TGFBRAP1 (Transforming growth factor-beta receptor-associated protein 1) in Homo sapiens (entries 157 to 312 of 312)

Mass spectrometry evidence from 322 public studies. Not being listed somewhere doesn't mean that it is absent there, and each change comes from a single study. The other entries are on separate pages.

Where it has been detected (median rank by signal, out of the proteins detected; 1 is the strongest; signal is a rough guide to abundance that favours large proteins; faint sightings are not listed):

  liver endothelial cells — #4500 of 8400 (1 study)
  pericytes (Homo sapiens with Human immunodeficiency virus 1 with Severe acute respiratory syndrome coronavirus 2) — #3900 of 6500 (1 study)
  memory T cells — #3600 of 5500 (1 study)
  naive T cells — #3600 of 5400 (1 study)
  iPSC-derived neuronal cells — #4300 of 7600 (1 study)
  hepatic stellate cells — #3900 of 6400 (1 study)
  placenta barrier model — #4100 of 7000 (1 study)
  GSC456 glioblastoma stem cells — #4100 of 7000 (1 study)
  skin fibroblasts — #4200 of 7300 (2 studies, 3400 to 4900)
  Ewing sarcoma cells — #4200 of 7300 (1 study)
  breast — #4200 of 7300 (1 study)
  skin tumor — #4000 of 6500 (1 study)
  HFFF-TERT fibroblasts (Homo sapiens with Vaccinia virus) — #4100 of 6900 (2 studies, 4000 to 4200)
  MCF-7 cells — #4300 of 7400 (11 studies, middle half 3800 to 5200)
  hESC-derived organoids — #4200 of 7200 (1 study)
  SUM159PT cells — #4100 of 6800 (2 studies, 4000 to 4200)
  NCI-H929 cells — #4600 of 8500 (1 study)
  right atrium — #3600 of 5300 (1 study)
  GP2d cells — #4100 of 6700 (1 study)
  leukemic stem/progenitor cells — #4400 of 7800 (1 study)
  microglia — #4300 of 7200 (1 study)
  gingival fibroblasts (Homo sapiens with Human alphaherpesvirus 1) — #3600 of 5200 (1 study)
  SW620 cells — #4100 of 6800 (3 studies, 3400 to 4700)
  pericytes (Homo sapiens with Severe acute respiratory syndrome coronavirus 2) — #4100 of 6500 (1 study)
  lymphoma cell lines — #4800 of 9100 (1 study)
  exocrine pancreas — #4200 of 6700 (1 study)
  SEM cells — #4600 of 8100 (1 study)
  PANC-1 cells — #4700 of 8400 (1 study)
  HEK293 cells — #4600 of 8200 (11 studies, middle half 4100 to 5400)
  neural progenitor cells — #3900 of 5700 (1 study)
  MIA PaCa-2 cells — #4500 of 7800 (2 studies, 4100 to 4900)
  H1299 cells — #4400 of 7500 (2 studies, 3600 to 5300)
  HAP1 cells — #4600 of 7900 (4 studies, 3600 to 6500)
  SW1463 cells — #4800 of 8600 (1 study)
  MEL202 R625G-DEG cells — #4600 of 7900 (1 study)
  germinal vesicle oocytes — #4000 of 6000 (1 study)
  aortic endothelial cells — #4800 of 8600 (1 study)
  brain endothelial cells — #4800 of 8500 (1 study)
  U937 cells — #3900 of 5800 (2 studies, 3000 to 4900)
  colorectal tumor — #4600 of 8000 (2 studies, 3000 to 6300)
  sperm — #4300 of 6800 (2 studies, 2800 to 5800)
  JJN-3 cells — #4800 of 8400 (1 study)
  KM12 cells — #4200 of 6700 (1 study)
  kidney cortex — #4100 of 6200 (1 study)
  proximal tubular epithelial cells — #4100 of 6400 (1 study)
  LS180 cells — #5400 of 11000 (1 study)
  MM.1S cells — #4300 of 7000 (3 studies, 3500 to 4600)
  NCI-H1568 cells — #4400 of 7200 (1 study)
  SW1990 cells — #4400 of 7000 (1 study)
  U1 cells (Homo sapiens with Human immunodeficiency virus 1) — #4200 of 6400 (1 study)
  pancreatic cancer cells — #4400 of 7000 (2 studies, 3900 to 4900)
  Caco-2 cells — #4400 of 7100 (2 studies, 4000 to 4900)
  H441 cells — #4600 of 7600 (1 study)
  A2780 cells — #4600 of 7300 (1 study)
  Calu-3 cells (Homo sapiens with Severe acute respiratory syndrome coronavirus 2) — #4600 of 7400 (1 study)
  HCT116 cells — #5100 of 9000 (3 studies, 4400 to 5500)
  embryonic stem cells — #5200 of 9300 (2 studies, 4300 to 6000)
  MCF10A cells — #4900 of 8400 (2 studies, 4300 to 5600)
  VCaP cells — #4500 of 7100 (1 study)
  LNCaP cells — #4300 of 6300 (1 study)
  embryoid bodies — #4600 of 7200 (1 study)
  valve interstitial cells — #4700 of 7600 (1 study)
  BLM cells — #4800 of 7700 (1 study)
  HaCaT cells (Homo sapiens with Human alphaherpesvirus 1) — #4500 of 6600 (1 study)
  HepG2 cells — #5000 of 8200 (8 studies, middle half 3700 to 5200)
  left ventricle — #4300 of 6200 (3 studies, 3500 to 4500)
  HEK293T cells — #4900 of 7800 (8 studies, middle half 3500 to 5100)
  organotypic epidermis — #4500 of 6700 (1 study)
  thoracic aorta — #4600 of 6800 (1 study)
  SK-MEL-2 cells — #5000 of 8000 (1 study)
  induced pluripotent stem cells — #5000 of 8000 (3 studies, 4800 to 5600)
  hTERT RPE-1 cells — #5000 of 7800 (2 studies, 4400 to 5600)
  Caco-2 cells (Homo sapiens with Severe acute respiratory syndrome coronavirus 2) — #4900 of 7400 (1 study)
  U2OS cells — #5100 of 8000 (4 studies, 4000 to 5400)
  KM12C cells — #4700 of 6800 (1 study)
  TT cells — #5100 of 8100 (1 study)
  HT-29 cells — #5500 of 9100 (3 studies, 4000 to 6300)
  HaCaT cells — #5200 of 8100 (2 studies, 4500 to 5900)
  HMy2.C1R cells — #5100 of 7700 (1 study)
  COR-L24 cells — #5400 of 8500 (1 study)
  ovarian tumor — #5600 of 8900 (1 study)
  head and neck squamous cell carcinoma tumor — #5700 of 9200 (1 study)
  prostate cancer cells — #5800 of 9600 (1 study)
  A375 cells — #5500 of 8600 (2 studies, 5400 to 5600)
  BE(2)-C cells — #5200 of 7400 (1 study)
  A431 cells — #5400 of 7900 (1 study)
  iPSC-derived cardiomyocytes — #5600 of 8600 (2 studies, 4000 to 7200)
  Huh7 cells — #6000 of 9800 (3 studies, 1300 to 6400)
  A549 cells (Homo sapiens with Influenza A virus) — #5800 of 8600 (1 study)

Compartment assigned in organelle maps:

  cytosol, including cytoskeleton — HCC827 cells, NCI-H322 cells, U251 cells
  cytosol — NCI-H2009 cells, iNeurons

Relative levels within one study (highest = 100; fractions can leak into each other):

  pleura cancer cell lines 100, thyroid cancer cells 85, biliary tract cancer cell lines 72, skin cancer cell lines 71, down to autonomic ganglia cancer cell lines 36
  foreskin fibroblasts 100, embryoid bodies 39, induced pluripotent stem cells 30
  SK-MEL-1 cells 100, SK-MEL-3 cells 96, G-361 cells 65, SH-4 cells 62, down to A375 cells 31
  COG-LL-355h cells 100, TALL-104 cells 72, BE-13 cells 68, Kasumi-10 cells 67, down to MOLT-4 cells 38

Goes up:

  cortical organoids (IDMA medium) vs undifferentiated iPSCs [10-week cortical organoids differentiated from human induced pluripotent stem cells vs human induced pluripotent stem cells (UCLiOO017-A-1 line)]: 19x (n=3)
  cortical organoids (BrainPhys medium) vs undifferentiated iPSCs [10-week cortical organoids differentiated from human induced pluripotent stem cells vs human induced pluripotent stem cells (UCLiOO017-A-1 line)]: 12x (n=3)
  Torin plus ATR inhibitor vs Torin alone [cultured human cells (FamC set)]: 1.3x (n=4)
  14 days of differentiation (PBS) vs undifferentiated [human neural stem cells differentiated in culture for 14 days vs human neural stem cells in culture]: 1.6x (n=3)
  embryoid body differentiation vs undifferentiated stem cells [embryoid bodies differentiated from human H9 embryonic stem cells vs human H9 embryonic stem cells]: 1.4x (n=3)
  embryoid body differentiation vs undifferentiated stem cells [embryoid bodies differentiated from human HS980 embryonic stem cells vs human HS980 embryonic stem cells]: 1.4x (n=3)
  polychromatophilic stage vs late basophilic stage [FACS-sorted erythroid cells from in vitro differentiation of human CD34+ hematopoietic stem and progenitor cells]: 1.5x (n=4)
  orthochromatic stage vs polychromatophilic stage [FACS-sorted erythroid cells from in vitro differentiation of human CD34+ hematopoietic stem and progenitor cells]: 2.2x (n=4)
  Ngn2-induced neurons (18 days) vs hiPSCs [human hiPSC-derived Ngn2-induced neurons vs human hiPSCs]: 9x (n=2)
  day 4 vs day 0 of neuronal differentiation [H9 human embryonic stem cells differentiating into induced neurons by NGN2 induction]: 1.9x (n=2)
  day 6 vs day 0 of neuronal differentiation [H9 human embryonic stem cells differentiating into induced neurons by NGN2 induction]: 2.2x (n=2)
  day 8 vs day 0 of neuronal differentiation [H9 human embryonic stem cells differentiating into induced neurons by NGN2 induction]: 2.5x (n=2)
  day 10 vs day 0 of neuronal differentiation [H9 human embryonic stem cells differentiating into induced neurons by NGN2 induction]: 2.5x (n=2)
  day 12 vs day 0 of neuronal differentiation [H9 human embryonic stem cells differentiating into induced neurons by NGN2 induction]: 2.6x (n=2)
  day 7 of neuronal induction vs undifferentiated iPSCs [human iPSC-derived cells carrying doxycycline-inducible NGN2, cultured feeder-free]: 2.8x (n=3)
  day 14 of neuronal induction vs undifferentiated iPSCs [human iPSC-derived cells carrying doxycycline-inducible NGN2, cultured feeder-free]: 3.5x (n=3)
  day 60 vs day 5 of maturation, cTnC D65A mutant [human iPSC-derived cardiomyocytes]: 3x (n=3)
  day 17 of differentiation vs day 0 [human induced pluripotent stem cells differentiated into keratinocytes in culture]: 1.6x (n=5)
  day 3 of neuronal differentiation vs undifferentiated iPSCs [human KOLF2.1J iPSCs differentiated into neurons in culture]: 1.6x (n=5)
  day 7 of neuronal differentiation vs undifferentiated iPSCs [human KOLF2.1J iPSCs differentiated into neurons in culture]: 2.4x (n=5)
  day 10 of neuronal differentiation vs undifferentiated iPSCs [human KOLF2.1J iPSCs differentiated into neurons in culture]: 4x (n=5)
  day 14 of neuronal differentiation vs undifferentiated iPSCs [human KOLF2.1J iPSCs differentiated into neurons in culture]: 4.8x (n=5); this study has 2 more such comparisons
  day 15 of differentiation vs day 0, wild type [human LUHMES cells differentiated towards neurons in culture]: 1.9x (n=3)
  co-culture with neural progenitor cells vs spheroids alone [human MCF-7 breast cancer cells FACS-sorted from 3D spheroids]: 1.4x (n=4)
  STARD7 shRNA knockdown vs control shRNA [human MCF7 breast cancer cells]: 1.6x (n=3)
  day 8 vs day 0 of neuronal induction, 2D culture [human ReNcell neural stem cells differentiated into neurons]: 1.4x (n=2)
  day 18 vs day 0 of neuronal induction, 2D culture [human ReNcell neural stem cells differentiated into neurons]: 1.7x (n=2)
  day 3 vs day 0 of neuronal induction, 3D culture [human ReNcell neural stem cells differentiated into neurons]: 1.4x (n=2)
  day 8 vs day 0 of neuronal induction, 3D culture [human ReNcell neural stem cells differentiated into neurons]: 1.6x (n=2)
  day 18 vs day 0 of neuronal induction, 3D culture [human ReNcell neural stem cells differentiated into neurons]: 1.7x (n=2)
  palbociclib 6 days vs 2 days [human RPE1 cells arrested in G1 with palbociclib]: 1.5x (n=3)
  retinoic acid (7 days) vs vehicle [human SH-SY5Y neuroblastoma cells]: quantified only in RA 7 d (n=3)
  differentiated vs undifferentiated, wild type [human SH-SY5Y neuroblastoma cells]: 1.9x (n=3)
  differentiation for 10 days vs undifferentiated, wild type [human SH-SY5Y neuroblastoma cells]: 1.9x (n=3)
  PMA-differentiated M0 macrophages vs undifferentiated THP-1 monocytes [PMA-differentiated human THP-1 macrophages vs human THP-1 cells]: 1.5x (n=3)
  reconditioning with whole blood vs decellularized [tissue-engineered human veins]: 2x (n=15)

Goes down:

  BRAF-inhibitor-resistant A375R vs parental A375, both DMSO-treated [BRAF-inhibitor-resistant human A375R melanoma cells selected with PLX4032 vs human A375 melanoma cells]: quantified only in A375 DMSO (n=4)
  EBV infection (4 days) vs uninfected [primary B cells isolated from human peripheral blood and cultured]: 1.7x (n=3)
  EBV infection (7 days) vs uninfected [primary B cells isolated from human peripheral blood and cultured]: 1.7x (n=3)
  EBV infection (14 days) vs uninfected [primary B cells isolated from human peripheral blood and cultured]: 1.5x (n=3)
  interferon gamma (600 ng/ml, 48 h) vs DMSO vehicle control [colorectal cancer patient-derived organoid cells expanded in culture]: 2x (n=3)
  narciclasine (24 h) vs DMSO [human HMC3 microglial cells]: 1.8x (n=3)
  Torin2 (24 h) vs DMSO [human HMC3 microglial cells]: 1.6x (n=3)
  RSL3 vs vehicle (DMSO) [human HT-1080 fibrosarcoma cells]: 1.3x (n=3)
  DMAG-17 (3 days) vs untreated [proliferative early-passage human IMR90 lung fibroblasts]: 1.6x (n=3)
  iPSC 201B7 vs parental dermal fibroblasts [human induced pluripotent stem cells 201B7 vs human dermal fibroblasts HDF1388 in culture]: 1.8x (n=3)
  chronic BRAF-inhibitor resistant vs parental, both DMSO-treated [human K029A melanoma cells]: 2.4x (n=3)
  wheldone (1 µM, 24 h) vs DMSO [human OV231 ovarian cancer cells]: 1.7x (n=3)

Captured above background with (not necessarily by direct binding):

  DOR-APEX2 pull-down vs cytoplasmic GFP-APEX2 pull-down, both with non-targeting siRNA [streptavidin pull-downs of APEX2-biotinylated proteins from human HEK293 Flp-In cells]: 4.5x (n=3)
  wild-type ZFP36L1-APEX2 pull-down vs GFP-APEX2 control [streptavidin pull-downs of APEX2-labelled proteins from human HEK293T cells expressing APEX2 fusion constructs]: 2.3x (n=3)
  EGFP-SEPT6 with RID-WT pull-down vs empty vector control [anti-EGFP pull-downs from human HEK293T cells]: quantified only in SEPT6 + RID-WT (n=3)
  EGFP-SEPT6-4KR with RID-WT pull-down vs empty vector control [anti-EGFP pull-downs from human HEK293T cells]: quantified only in SEPT6-4KR + RID-WT (n=3)

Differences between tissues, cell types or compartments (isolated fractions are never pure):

  nucleus vs cytosol, resting cells [Homo sapiens CD4+ T cells]: 4.3x lower (n=3)
  membrane/organelle fraction vs cytosol, resting cells [Homo sapiens CD4+ T cells]: 2.5x lower (n=3)
  fibroblasts vs iPSCs [Homo sapiens]: 3.3x higher (n=3)
  foreskin fibroblasts vs HS980 embryonic stem cells [Homo sapiens]: 1.6x higher (n=3)
  neurites vs somata, wild-type ZNF804A [Homo sapiens iPSC-derived cortical neurons]: 2.7x lower (n=5)
  liver sinusoidal endothelial cells vs hepatocytes [Homo sapiens]: 7x higher (n=3)
  RKO cells vs iPSCs [Homo sapiens]: 1.6x higher (n=3)

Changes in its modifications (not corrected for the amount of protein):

  S855 phosphorylation (Q8WUH2): DYRK1B-SFB overexpression (doxycycline, 36 h) vs DYRK1B control line [human RPE1 epithelial cells]: 1.3x lower (n=2)
  S855 phosphorylation (Q8WUH2): MRTX1257 (72 h) vs DMSO [human SW837 colorectal cancer cells]: 1.5x lower (n=4)